Title: Rad17, Cell cycle checkpoint protein RAD17, Mus musculus

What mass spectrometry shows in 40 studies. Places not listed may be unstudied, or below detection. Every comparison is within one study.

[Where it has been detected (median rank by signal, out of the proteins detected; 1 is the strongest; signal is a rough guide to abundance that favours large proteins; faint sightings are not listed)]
* Hoxb8-derived neutrophils — #1700 of 3900 (1 study)
* spermatocytes — #3000 of 7000 (1 study)
* MH22a cells — #3100 of 6300 (1 study)
* MIN6 cells — #3700 of 8300 (1 study)
* IMG microglial cells — #3600 of 7700 (2 studies, 2500 to 4800)
* activated CD4+ T cells — #2800 of 4600 (2 studies)
* spermatogonia — #3600 of 7300 (1 study)
* round spermatids — #3500 of 7000 (1 study)
* testis — #4300 of 9600 (2 studies, 2600 to 5900)
* NSC-34 cells — #3800 of 6300 (1 study)
* B16-F10 cells — #4200 of 7400 (1 study)
* Th2 cells — #4100 of 7100 (1 study)
* lymph node T cells — #4100 of 7000 (1 study)
* N9 microglia — #3900 of 6300 (1 study)
* embryonic stem cells — #4200 of 7200 (3 studies, 4000 to 4500)
* mini-oocytes — #3900 of 6000 (1 study)
* CD8+ T cells — #4500 of 7700 (3 studies, 3500 to 4900)
* B cells — #4300 of 7000 (2 studies, 4200 to 4400)
* activated B cells — #4600 of 7800 (2 studies, 4400 to 4800)
* muscle stem cells — #4400 of 6900 (1 study)
* E0771 cells — #4200 of 6000 (1 study)
* glomeruli — #5400 of 9700 (1 study)
* blood progenitor cells — #5000 of 8300 (1 study)
* CD4+ T cells — #4900 of 7400 (2 studies, 4600 to 5200)
* embryonic fibroblasts — #5700 of 8200 (3 studies, 5200 to 6300)

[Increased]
* mouse Ba/F3 cells expressing FLT3-ITD with the insertion in the juxtamembrane domain; quizartinib (24 h) vs untreated: 1.6x (n=4)
* mouse cytotoxic T lymphocytes (CD8+ effector T cells) expanded in culture; anti-CD3 restimulation (4.5 h) vs IL-2 maintained unstimulated, both untreated: 2x (n=4)
* liver of male C57BL/6 mice; NPLC0393 vs no NPLC0393, both with CCl4: 1.7x (n=3)
* oocyte-like cells (mini-oocytes) induced in culture from mouse embryonic stem cells vs fully grown oocytes collected from ovaries of mice; 4F mini-oocytes (day 21) vs in vivo fully grown oocytes: 2.6x (n=3)
* sorted male germ cells from mouse testis; round spermatids vs late diplotene spermatocytes: 1.8x (n=3)
* sorted male germ cells from mouse testis; zygotene vs leptotene spermatocytes: 1.6x (n=3)

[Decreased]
* mouse oocytes and preimplantation embryos; late 2-cell embryo vs late 1-cell embryo: 1.6x (n=3)
* liver of male C57BL/6 mice; CCl4 vs olive oil control: 1.6x (n=3)
* cultured primary mouse mast cells; IgE and IL-4 vs untreated: 2.5x (n=4)

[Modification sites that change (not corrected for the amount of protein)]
* S70 phosphorylation (Q6NXW6): 3T3-L1 adipocytes differentiated in culture from fibroblasts; insulin stimulation vs no insulin, both untreated: quantified only in control insulin (n=4)
* S70 phosphorylation (Q6NXW6): mouse 3T3-L1 adipocytes differentiated in culture; insulin (100 nM, 10 min) vs no insulin, in control cells: 6.3x higher (n=6)
* S70 phosphorylation (Q6NXW6): mouse 3T3-L1 adipocytes differentiated in culture; insulin (100 nM, 10 min) vs no insulin, in dexamethasone-treated cells: quantified only in dex insulin (n=4)
* S70 phosphorylation (Q6NXW6): mouse 3T3-L1 adipocytes differentiated in culture; insulin (100 nM, 10 min) vs no insulin, in MPQ-treated cells: quantified only in MPQ insulin (n=4)